# dltC, D-alanyl carrier protein in Bacillus subtilis

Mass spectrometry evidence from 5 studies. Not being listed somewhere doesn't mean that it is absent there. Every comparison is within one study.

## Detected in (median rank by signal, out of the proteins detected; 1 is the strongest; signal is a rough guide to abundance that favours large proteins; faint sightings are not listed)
cultured cells	#130 of 1700 (3 studies, 95 to 810)
spores and germinating cells	#750 of 1500 (1 study)
pellicle biofilm	#1400 of 2500 (1 study)

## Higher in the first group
3% ethanol (60 min) vs untreated, in stressosome deletion strain [Bacillus subtilis PY79 cells with clean deletion of rsbRA-rsbS and all other stressosome components]: 1.8x (n=3)
3% ethanol (60 min) vs untreated, in rsbRA/rsbS stop-codon strain [Bacillus subtilis PY79 cells with stop codons in rsbRA and rsbS and deletion of other stressosome components]: 2x (n=3)

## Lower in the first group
20 h vs 8 h of biofilm growth [pellicle biofilm of Bacillus subtilis NCIB 3610]: 1.9x (n=3)